**CORO1C, Coronin in Sus scrofa [F1RGA9]**

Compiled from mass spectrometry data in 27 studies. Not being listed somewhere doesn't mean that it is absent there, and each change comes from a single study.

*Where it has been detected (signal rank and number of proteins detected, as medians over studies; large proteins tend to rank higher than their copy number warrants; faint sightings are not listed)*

- artery  no. 160 of 2100 (1 study)
- lung  no. 300 of 4600 (1 study)
- IPEC-J2 cells  no. 230 of 2000 (1 study)
- pancreatic ductal organoids  no. 630 of 8300 (1 study)
- IPEC-J2 cells (Sus scrofa with Salmonella enterica)  no. 330 of 2100 (1 study)
- airway leukocytes  no. 380 of 2400 (1 study)
- peripheral blood mononuclear cells  no. 420 of 2800 (1 study)
- lung lower lobe  no. 500 of 3200 (1 study)
- breast  no. 440 of 2200 (1 study)
- blood plasma  no. 300 of 1000 (1 study)
- small intestine submucosa  no. 350 of 1300 (1 study)
- cerebral cortex  no. 700 of 4600 (1 study)
- lung upper lobe  no. 560 of 2900 (1 study)
- caudate nucleus  no. 780 of 5100 (1 study)
- lung  no. 740 of 4200 (2 studies, 700 to 790)
- right atrium  no. 940 of 5200 (1 study)
- left atrium  no. 990 of 5200 (1 study)
- endometrium  no. 1000 of 5100 (1 study)
- anterior pituitary cells  no. 1200 of 6400 (1 study)
- skeletal muscle  no. 800 of 3000 (1 study)
- right ventricle  no. 1100 of 5000 (1 study)
- left ventricle  no. 1100 of 5000 (1 study)
- pancreas  no. 1300 of 6500 (2 studies, 1200 to 1500)
- pituitary gland  no. 1400 of 6400 (1 study)
- stomach pylorus  no. 960 of 3000 (1 study)
- proximal colon  no. 1100 of 3500 (1 study)
- oocytes  no. 790 of 1700 (1 study)
- kidney  no. 1300 of 3300 (1 study)
- glomerulus  no. 820 of 1400 (1 study)
- jejunum  no. 820 of 1300 (1 study)
- jejunum (Sus scrofa domesticus with Porcine epidemic diarrhea virus)  no. 820 of 1300 (1 study)
- longissimus dorsi muscle  no. 1700 of 5100 (1 study)
- liver  no. 1800 of 5600 (1 study)
- stomach fundus  no. 1400 of 2400 (1 study)
- jejunum  no. 1800 of 3500 (1 study)
- granulosa cells  no. 2000 of 3100 (1 study)
- ileum  no. 2300 of 3300 (1 study)

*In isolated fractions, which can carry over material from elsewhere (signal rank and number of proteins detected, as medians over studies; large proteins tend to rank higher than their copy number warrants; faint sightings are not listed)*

- artery, decellularized extracellular matrix  no. 250 of 2400 (1 study)
- stomach, extracellular matrix  no. 150 of 560 (1 study)

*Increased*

- decellularized stomach extracellular matrix from pigs; adult pig vs piglet source tissue: 7.4-fold (n=3)

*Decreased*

- longissimus dorsi muscle of large-body Lijiang pigs; 6 months vs 0 months old, large-body Lijiang pigs: 2.3-fold (n=3)
- longissimus dorsi muscle of small-body Lijiang pigs; 6 months vs 0 months old, small-body Lijiang pigs: 2.4-fold (n=3)